**SCAMP2, Secretory carrier-associated membrane protein 2 in Oryza sativa [Q7F613]**

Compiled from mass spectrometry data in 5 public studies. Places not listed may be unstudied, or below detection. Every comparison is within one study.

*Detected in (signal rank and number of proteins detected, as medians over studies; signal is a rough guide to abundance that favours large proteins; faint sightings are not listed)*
  leaf (Oryza sativa with Magnaporthe oryzae)	rank 710 of 2300 (1 study)
  shoot	rank 1300 of 4300 (1 study)
  shoot (Oryza sativa with Rhizoctonia solani)	rank 1500 of 4300 (1 study)
  seed	rank 1800 of 6000 (1 study)
  leaf	rank 2400 of 6800 (4 studies, 1200 to 3700)

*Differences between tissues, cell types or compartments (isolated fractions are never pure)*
  seed vs leaf [Oryza sativa]: 2.6× higher (n=3)